Hydrocortisone versus vehicle in human H1975 lung adenocarcinoma cells: whole proteome

Human H1975 lung adenocarcinoma cells were deprived of steroid hormones and then treated for 48 hours with 2.75 µM hydrocortisone or vehicle. Hydrocortisone binds and activates the glucocorticoid receptor, which then switches target genes on or off. The study reports that H1975 cells are not growth-arrested by glucocorticoids.

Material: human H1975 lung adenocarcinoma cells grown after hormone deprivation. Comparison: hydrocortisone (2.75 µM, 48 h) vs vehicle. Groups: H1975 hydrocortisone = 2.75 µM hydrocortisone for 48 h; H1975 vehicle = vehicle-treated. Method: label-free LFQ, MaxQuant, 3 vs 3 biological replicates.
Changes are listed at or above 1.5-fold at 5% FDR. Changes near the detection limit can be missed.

Of 2788 proteins tested, 2 were higher and none lower in “H1975 hydrocortisone” than in “H1975 vehicle”.

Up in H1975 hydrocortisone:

| symbol | protein | fold change |
| --- | --- | --- |
| FKBP5 | Peptidyl-prolyl cis-trans isomerase FKBP5 | 12× |
| NNMT | Nicotinamide N-methyltransferase | 2.8× |

FKBP5 is a textbook glucocorticoid receptor target gene and rises strongly, which confirms that the receptor was activated. The same shift is seen in hydrocortisone-treated H460 cells. Nicotinamide N-methyltransferase also rises, and few other proteins pass the test.